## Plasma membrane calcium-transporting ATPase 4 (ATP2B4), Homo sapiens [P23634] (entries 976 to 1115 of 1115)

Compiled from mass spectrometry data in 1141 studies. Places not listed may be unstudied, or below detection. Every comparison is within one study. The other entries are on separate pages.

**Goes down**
- alpha variant SARS-CoV-2 (7 days) vs not infected — human Calu-3 lung adenocarcinoma cells — 1.4x (n=3)
- primary colorectal cancer tumour vs normal colon tissue — formalin-fixed paraffin-embedded tissue from colorectal cancer patients — 2.3x (n=16)
- primary colorectal carcinoma vs normal adjacent mucosa — colon tissue of patients with metastatic colorectal cancer — 2.9x (n=4)
- colorectal cancer tumor vs adjacent normal tissue — colon tissue from colorectal cancer patients — 1.7x (n=45)
- colorectal adenocarcinoma vs matched benign colonic mucosa — colorectal adenocarcinoma tissue of colorectal cancer patients vs colonic mucosa of colorectal cancer patients — 1.8x (n=15)
- indisulam (24 h) vs DMSO — human HCT116 cells — 1.5x (n=6)
- ATPAF1, ATPAF2 and FMC1 triple knockout vs wild type — mitoplasts from human HEK293 cells — 1.6x (n=2)
- HCMV infection (48 h) vs mock, in wild-type cells — human HFF-1 foreskin fibroblasts — 1.7x (n=4)
- HCMV infection (72 h) vs mock, in wild-type cells — human HFF-1 foreskin fibroblasts — 2.1x (n=4)
- HCMV infection (48 h) vs mock, in ZAP knockout cells — human HFF-1 foreskin fibroblasts — 1.7x (n=4)
- HCMV infection (72 h) vs mock, in ZAP knockout cells — human HFF-1 foreskin fibroblasts — 2.3x (n=4)
- vaccinia virus infection (18 h) vs mock — human HFFF-TERT fibroblasts, cell-surface glycoprotein enrichment — 1.6x (n=2)
- NCGC-6782 (1 µM, 24 h) vs DMSO — human HT-1080 cells — 1.6x (n=4)
- iPSC 201B7 vs parental dermal fibroblasts — human induced pluripotent stem cells 201B7 vs human dermal fibroblasts HDF1388 in culture — 2.6x (n=3)
- aneurysm tissue without thrombus vs control aorta — infrarenal abdominal aorta tissue from human adults — 2.3x (n=5)
- pitavastatin plus GGPP vs pitavastatin alone, in BRAF-inhibitor resistant cells — human K029A melanoma cells — 1.6x (n=3)
- lung tumor vs normal tumor-adjacent tissue — lung tissue of non-small cell lung cancer patients — 2.1x (n=25)
- CL1-5 cell line vs CL1-0 cell line — membrane proteins from human lung adenocarcinoma cell lines — 3.8x (n=3)
- large cell neuroendocrine carcinoma vs adenocarcinoma — early-stage non-small cell lung cancer tumours — 1.3x (n=10)
- STARD7 shRNA knockdown vs control shRNA — human MCF7 breast cancer cells — 2x (n=3)
- long-term estrogen-deprived (LTED) vs parental, both serum-starved and unstimulated — human MCF7 breast cancer cells — 2.6x (n=3)
- tamoxifen-resistant (TAMR) vs parental, both serum-starved and unstimulated — human MCF7 breast cancer cells — 1.5x (n=3)
- long-term estrogen-deprived (LTED) cells in their own estrogen-free medium vs parental cells in normal medium — human MCF7 breast cancer cells — 2.3x (n=3)
- long-term estrogen deprivation vs parental regular medium — human MCF7 breast cancer cells — 2x (n=3)
- MDA-MB-231 triple-negative breast cancer cells vs non-tumorigenic MCF-10A cells — human MDA-MB-231 breast cancer cells vs human MCF-10A breast epithelial cells — 1.7x (n=9)
- CD44 siRNA knockdown vs control — human MDA-MB-468 breast cancer cells — 1.3x (n=3)
- M2a (M-CSF, then IL-4 and IL-13) vs M1 (GM-CSF, then LPS and IFN-γ) — primary human monocyte-derived macrophages differentiated in vitro from blood CD14+ monocytes — quantified only in M1 (n=4)
- IGF1 supplementation vs none, day 3 of differentiation — primary human myotubes differentiated in culture from skeletal muscle myoblasts in serum-free medium — 1.6x (n=4)
- IGF1 supplementation vs none, day 5 of differentiation — primary human myotubes differentiated in culture from skeletal muscle myoblasts in serum-free medium — 1.9x (n=4)
- IGF1 supplementation vs none, day 7 of differentiation — primary human myotubes differentiated in culture from skeletal muscle myoblasts in serum-free medium — 1.8x (n=4)
- IGF1 supplementation vs none, day 8 of differentiation — primary human myotubes differentiated in culture from skeletal muscle myoblasts in serum-free medium — 1.6x (n=4); this study has 4 more such comparisons
- STAU1 knockdown vs control — human RD embryonal rhabdomyosarcoma cells — 2.2x (n=3)
- VZV infection (48 h) vs uninfected — human SK-N-BE2 neuroblastoma cells — 1.9x (n=12)
- VZV infection (30 h) vs uninfected — human SK-N-BE2 neuroblastoma cells — 2.2x (n=4)
- periprosthetic joint infection vs non-infectious arthroplasty failure — sonicate fluid from arthroplasty components removed at revision surgery from people — 2.3x (n=24)
- SW620 vs SW480 cells — human SW620 colorectal adenocarcinoma cells vs human SW480 colorectal adenocarcinoma cells — 1.3x (n=3)
- chronic vs acute stimulation at day 6 — in vitro stimulated primary human T cells — 3.8x (n=3)
- chronic vs acute stimulation at day 8 — in vitro stimulated primary human T cells — 4.4x (n=3)
- olaparib vs DMSO, both ARH3 knockout with 90 min H2O2 — chromatin fraction of human U2OS ARH3 knockout cells — 2.4x (n=4)
- reconditioning with whole blood vs decellularized — tissue-engineered human veins — 1.3x (n=15)

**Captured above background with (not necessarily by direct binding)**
- wild-type KRAS PhastID pull-down vs no-bait control — PhastID proximity-labeling streptavidin pull-downs from human A549 cells — 45x (n=3)
- KRAS G12C PhastID pull-down vs no-bait control — PhastID proximity-labeling streptavidin pull-downs from human A549 cells — 25x (n=3)
- KRAS G12D PhastID pull-down vs no-bait control — PhastID proximity-labeling streptavidin pull-downs from human A549 cells — 16x (n=3)
- KRAS G12V PhastID pull-down vs no-bait control — PhastID proximity-labeling streptavidin pull-downs from human A549 cells — 3x (n=3)
- CD9-TurboID vs cytosolic TurboID, 30 min biotin — streptavidin pull-downs of biotinylated proteins from CD9-knockout human A549 lung epithelial cells — quantified only in CD9 uninfected 30 min (n=3)
- CD9-TurboID vs cytosolic TurboID, 60 min biotin — streptavidin pull-downs of biotinylated proteins from CD9-knockout human A549 lung epithelial cells — quantified only in CD9 uninfected 60 min (n=3)
- extracellular vesicles vs conditioned medium — extracellular vesicles from primary human adipose-derived stem/stromal cells cultured in serum-free medium vs conditioned medium of primary human adipose-derived stem/stromal cells cultured in serum-free medium — quantified only in ASC vesicles (n=3)
- extracellular vesicles vs conditioned medium — extracellular vesicles from primary human dermal fibroblasts cultured in serum-free medium vs conditioned medium of primary human dermal fibroblasts cultured in serum-free medium — quantified only in DF vesicles (n=3)
- EZH1 pull-down vs IgG control, cycling cells — anti-EZH1 pull-downs from human fibroblasts vs anti-IgG pull-downs from human fibroblasts — 2.8x (n=3)
- V5-MOSPD2 pull-down vs untagged control pull-down — anti-V5 nanobody pull-downs from Toxoplasma gondii ME49-infected human foreskin fibroblasts — quantified only in V5-MOSPD2 bait (n=2)
- FLAG-ACAD11 pull-down vs empty vector control pull-down — anti-FLAG pull-downs from human HEK293 cells — 2.6x (n=5)
- Kir2.1 wild-type BioID vs transmembrane control BioID — BirA*-FLAG bait BioID streptavidin pull-downs from human Flp-In T-REx 293 cells — quantified only in Kir2.1 WT (n=3)
- Kir2.1 Δ314-315 mutant BioID vs transmembrane control BioID — BirA*-FLAG bait BioID streptavidin pull-downs from human Flp-In T-REx 293 cells — quantified only in Kir2.1 mutant (n=3)
- wild-type iRhom2-3xHA pull-down vs GFP control — anti-HA immunoprecipitates from human HEK293 cells stably expressing GFP or HA-tagged mouse iRhom2 — quantified only in wild-type iRhom2 (n=3)
- EPHB6-BirA*-FLAG pull-down vs YFP-BirA*-FLAG control — streptavidin pull-downs from human Flp-In T-REx HEK293 cells expressing BirA* fusion proteins, treated with tetracycline and biotin — 26x (n=3)
- LYN-miniTurbo pull-down vs GFP-miniTurbo, both DMSO — streptavidin pull-downs of miniTurbo proximity labelling in human Flp-In T-REx 293 cells — 7.6x (n=3)
- miniTurbo-CSNK1G1 (30 min biotin) vs miniTurbo-V5 alone (60 min biotin) — streptavidin pull-downs from human HEK293T cells — quantified only in CK1γ1 bait (n=3)
- PLD3-FLAG pull-down vs untagged PLD3 control — anti-FLAG pull-downs from human HEK293T cells co-expressing PLD3 and FICD — quantified only in PLD3-FLAG bait (n=3)
- RPL19-9xFLAG pull-down vs parental HEK293T pull-down — anti-FLAG pull-downs from human HEK293T cells — 2.8x (n=4)
- EPHA2-BirA*-FLAG BioID vs YFP-BirA*-FLAG control — streptavidin pull-downs from human HEK293 T-REx cells expressing BirA*-FLAG fusions, induced with tetracycline and treated with biotin — 21x (n=3)
- mEGFP-SEC22B pull-down vs mEGFP alone pull-down — GFP-Trap pull-downs from lentivirally transduced human HUVECs — 470x (n=3)
- Flag-UBL3 pull-down vs Flag empty vector — anti-FLAG pull-downs from human MDA-MB-231 cells — 24x (n=3)
- galectin-9 IP vs isotype IgG IP — anti-galectin-9 immunoprecipitates from human monocyte-derived dendritic cells vs anti-IgG isotype control immunoprecipitates from human monocyte-derived dendritic cells — quantified only in Gal9 IP (n=3)
- TYK2-TurboID vs TurboID-GFP-NES, no IFN-α2 — streptavidin pull-downs of biotinylated proteins from human MRC-5/hTERT lung fibroblasts expressing TurboID fusions — 3.9x (n=3)
- TYK2-TurboID vs TurboID-GFP-NES, both with IFN-α2 for 20 min — streptavidin pull-downs of biotinylated proteins from human MRC-5/hTERT lung fibroblasts expressing TurboID fusions — 3.4x (n=3)
- TYK2-TurboID vs TurboID-GFP-NES, both with IFN-α2 for 120 min — streptavidin pull-downs of biotinylated proteins from human MRC-5/hTERT lung fibroblasts expressing TurboID fusions — 4.1x (n=3)
- BirA*-KRasG12V pull-down vs BirA* alone, cells on plastic dishes — streptavidin pull-downs from a human pancreatic cell line (KP4, Suit-2 or h6c7) expressing BirA* constructs — 4x (n=3)
- mouse anti-ITM2B pull-down vs mouse IgG control — anti-ITM2B immunoprecipitates from post-mortem human retina — 4.9x (n=3, technical repeats)
- biotin-labelled surface pull-down vs no-biotin control — surface-biotinylated proteins from human U-87 MG glioblastoma cells — quantified only in U87 biotin (n=3)
- endocytosed biotinylated capture vs control capture, normoxia — streptavidin pull-downs from human U87MG glioma cells — 5.4x (n=3)
- endocytosed biotinylated capture vs control capture, hypoxia — streptavidin pull-downs from human U87MG glioma cells — 7.2x (n=3)

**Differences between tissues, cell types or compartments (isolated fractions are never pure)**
- embryonal carcinoma cells vs foreskin fibroblasts — Homo sapiens — 13x lower (n=3)
- primary adipocytes vs stromal vascular fraction — Homo sapiens — 1.6x higher (n=7)
- EV-rich SEC fraction vs bulk protein SEC fraction — Homo sapiens ascites — 13x higher (n=12)
- CAF secretome vs colorectal cancer cell secretome — Homo sapiens culture medium — 2.6x higher (n=9)
- cancer-associated fibroblasts vs cancer cell lines — Homo sapiens — 5.6x higher (n=3)
- P1 subpopulation vs unfractionated bulk sEVs — Homo sapiens cardiac progenitor cells extracellular vesicles — 5.2x higher (n=4)
- P2 subpopulation vs unfractionated bulk sEVs — Homo sapiens cardiac progenitor cells extracellular vesicles — 2.6x lower (n=4)
- P3 subpopulation vs unfractionated bulk sEVs — Homo sapiens cardiac progenitor cells extracellular vesicles — 16x lower (n=4)
- P1 vs P2 subpopulation — small extracellular vesicles from human cardiac progenitor cell cultures, SEC-separated — 15x higher (n=4)
- MAIT cells vs non-MAIT CD8+ T cells — FACS-sorted T cell populations from peripheral blood of healthy adult volunteers — 2.2x higher (n=3)
- membrane/organelle fraction vs cytosol, resting cells — Homo sapiens CD4+ T cells — 2.9x higher (n=3)
- isolated cerebral vessels vs bulk cortical tissue — cortical brain tissue of healthy adult humans — 2.4x lower (n=4)
- exomeres vs extracellular vesicle pellet, 2D culture — conditioned medium of human DiFi colorectal cancer cells — quantified only in EV pellet 2D (n=3)
- supermeres vs extracellular vesicle pellet, 2D culture — conditioned medium of human DiFi colorectal cancer cells — quantified only in EV pellet 2D (n=3)
- heavy EVs vs small EVs — conditioned medium of human DiFi colorectal cancer cells grown in a 3D hollow-fiber bioreactor — 3.9x lower (n=4)
- non-vesicular fraction vs small EVs — conditioned medium of human DiFi colorectal cancer cells grown in a 3D hollow-fiber bioreactor — quantified only in Small EVs (n=4)
- embryonic stem cells vs foreskin fibroblasts — Homo sapiens — 43x lower (n=3)
- epithelium overlying fibroblastic foci vs IPF alveoli — laser-capture microdissected formalin-fixed lung tissue from humans — 1.6x lower (n=11)
- fibroblasts vs embryonic stem cells — Homo sapiens — 11x higher (n=3)
- fibroblasts vs iPSCs — Homo sapiens — 8.3x higher (n=3)
- foreskin fibroblasts vs H9 embryonic stem cells — Homo sapiens — 3.9x higher (n=3)
- foreskin fibroblasts vs HS980 embryonic stem cells — Homo sapiens — 3.4x higher (n=3)
- nuclear vs cytoplasmic fraction, mock-infected — Homo sapiens foreskin fibroblasts — 1.8x lower (n=3)
- plasma membrane vs crude membrane in HBMEC/ciB cells — Homo sapiens HBMEC/ciB cells — 1.8x higher (n=3)
- plasma membrane vs crude membrane in hCMEC/D3 cells — Homo sapiens hCMEC/D3 cells — 2x higher (n=3)
- hepatic stellate cells vs hepatocytes — Homo sapiens — 10x higher (n=3)
- HepG2 cells vs PH5CH hepatocytes — Homo sapiens — 1.9x lower (n=3)
- HUVECs vs iPSCs — Homo sapiens — 3.2x higher (n=3)
- hiPS cells vs HEK293 cells, both carrying inducible KRAB-dCas9 — Homo sapiens — 2.2x lower (n=3)
- 30,000 g pellet vs 10,000 g pellet — extracellular vesicles from conditioned medium of human Jurkat cells — 1.6x higher (n=3)
- 100,000 g pellet vs 10,000 g pellet — extracellular vesicles from conditioned medium of human Jurkat cells — 1.7x higher (n=3)
- KURAMOCHI vs OVSAHO cells — Homo sapiens — 4.6x higher (n=6)
- KURAMOCHI vs NIHOVCAR3 cells — Homo sapiens — 6.9x higher (n=6)
- liver sinusoidal endothelial cells vs hepatocytes — Homo sapiens — 2.7x higher (n=3)
- MoVes vs small EVs — extracellular vesicles from human MDA-MB-231 breast cancer cells — 1.7x higher (n=3)
- extracellular vesicle fraction vs soluble factor fraction — serum-free conditioned medium of human MRC5 lung fibroblasts — 9.4x higher (n=5)
- nucleus vs whole cell input — human neural stem cells — 1.5x higher (n=4)
- nucleus vs cytosol — human neural stem cells — 2.2x higher (n=4)
- regulatory T cells vs conventional CD4+ T cells — Homo sapiens — 1.8x higher (n=3)
- small extracellular vesicles vs cell lysate — human SW480 colorectal cancer cells — quantified only in SW480 sEV (n=3)
- large extracellular vesicles vs cell lysate — human SW480 colorectal cancer cells — quantified only in SW480 lEV (n=3)
- small membrane-bound remnants vs cell lysate — human SW480 colorectal cancer cells — quantified only in SW480 sMB-R (n=3)
- small extracellular vesicles vs cell lysate — human SW620 colorectal cancer cells — quantified only in SW620 sEV (n=3)
- large extracellular vesicles vs cell lysate — human SW620 colorectal cancer cells — quantified only in SW620 lEV (n=3)
- small membrane-bound remnants vs cell lysate — human SW620 colorectal cancer cells — quantified only in SW620 sMB-R (n=3)
- fibroblast-like synoviocytes vs mesenchymal stromal cells — Homo sapiens — 1.7x higher (n=5)
- extracellular vesicles vs whole cell lysate — Homo sapiens trophectoderm stem cells — 20x higher (n=6)
- white matter vs cortex in control brain — laser-microdissected formalin-fixed post-mortem human brain tissue — 2.4x lower (n=3)

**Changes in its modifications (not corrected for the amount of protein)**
- K252 ubiquitylation (GlyGly on lysine) (P23634): atrial fibrillation vs sinus rhythm — left atrial appendage tissue of patients undergoing cardiac valve surgery — 4.5x higher (n=3)
- K561 GlyGly(K) remnant of ubiquitin and ISG15 conjugation (P23634): ISG15 knockdown vs control — lipid droplets isolated from oleic acid-treated, Mycobacterium tuberculosis-infected human THP-1 macrophages — 2.1x higher (n=3)
- K75 ubiquitylation (GlyGly on lysine) (P23634): atrial fibrillation vs sinus rhythm — left atrial appendage tissue of patients undergoing cardiac valve surgery — 1.5x higher (n=3)
- S1153 phosphorylation (P23634): 10% serum (10 min) vs untreated — human cardiac myocytes (HCM) in culture — 1.6x higher (n=4)
- S1153 phosphorylation (P23634): 10% serum (10 min) vs untreated — human HaCaT cells — 5.7x higher (n=4)
- S1153 phosphorylation (P23634): 10% serum (10 min) vs untreated — human ML-1 cells — 1.7x higher (n=4)
- S1162 phosphorylation (P23634): SCF (8 min) vs untreated — human skin-derived mast cells cultured from skin — quantified only in SCF 8 min (n=3)
- S13 phosphorylation (P23634): 10% serum (10 min) vs untreated — human BT-474 cells — 2.7x lower (n=4)
- S13 phosphorylation (P23634): DYRK1B-SFB overexpression (doxycycline, 36 h) vs DYRK1B control line — human RPE1 epithelial cells — 1.4x higher (n=2)
- S13 phosphorylation (P23634): DYRK1A(WT)-SFB overexpression vs parental — human RPE-1 retinal pigment epithelial cells — 1.7x higher (n=4)
- S13 phosphorylation (P23634): kinase-dead DYRK1A(K188R)-SFB vs wild-type DYRK1A-SFB overexpression — human RPE-1 retinal pigment epithelial cells — 1.6x lower (n=4)
- S17 phosphorylation (P23634): 10% serum (10 min) vs untreated — human cardiac myocytes (HCM) in culture — 2.1x lower (n=4)
- S328 phosphorylation (P23634): CT45 siRNA vs control siRNA, untreated — human 59M ovarian cancer cells — 2.3x lower (n=4)
- S328 phosphorylation (P23634): MRTX1257 (24 h) vs DMSO — human MIA PaCa-2 pancreatic cancer cells — 1.7x higher (n=4)
- S328 phosphorylation (P23634): DYRK1B-SFB overexpression (doxycycline, 36 h) vs DYRK1B control line — human RPE1 epithelial cells — 1.8x higher (n=2)
- S328 phosphorylation (P23634): 4 days vs 0 min of differentiation — human pluripotent stem cells differentiating into cerebral organoids — 1.4x lower (n=4)
- S328 phosphorylation (P23634): 8 days vs 0 min of differentiation — human pluripotent stem cells differentiating into cerebral organoids — 1.5x lower (n=4)
- T1181 phosphorylation (P23634): differentiated adipocytes (solvent) vs preadipocytes — differentiated human SGBS adipocytes at day 12 vs human SGBS preadipocytes — 6.1x higher (n=4)
- T1181 phosphorylation (P23634): 8 days vs 0 min of differentiation — human pluripotent stem cells differentiating into cerebral organoids — 1.4x lower (n=4)
- T315 phosphorylation (P23634): 10% serum (10 min) vs untreated — human ML-1 cells — 5.2x higher (n=4)
- Y563 phosphorylation (P23634): activation for 18 h vs unstimulated — human Jurkat T cells — 3.6x higher (n=3)